Caenorhabditis elegans syx-5 Putative syntaxin-5

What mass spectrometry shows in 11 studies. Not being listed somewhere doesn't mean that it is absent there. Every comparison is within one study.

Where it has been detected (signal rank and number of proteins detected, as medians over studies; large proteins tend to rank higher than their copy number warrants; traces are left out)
* whole body  no. 2200 of 5300 (4 studies, 1100 to 2700)
* L4 larva  no. 2400 of 6000 (1 study)
* whole organism  no. 2700 of 4900 (2 studies, 2600 to 2900)
* young adult  no. 3000 of 5400 (1 study)
* whole animal  no. 3200 of 5000 (3 studies, 2200 to 3500)

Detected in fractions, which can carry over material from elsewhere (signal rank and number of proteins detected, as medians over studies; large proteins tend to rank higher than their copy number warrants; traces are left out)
* L4 larva, mitochondria  no. 1100 of 5900 (1 study)

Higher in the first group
* whole adult Caenorhabditis elegans worms fed E. coli HT115; adult day 12 vs adult day 2, both control RNAi: 1.6× (n=5)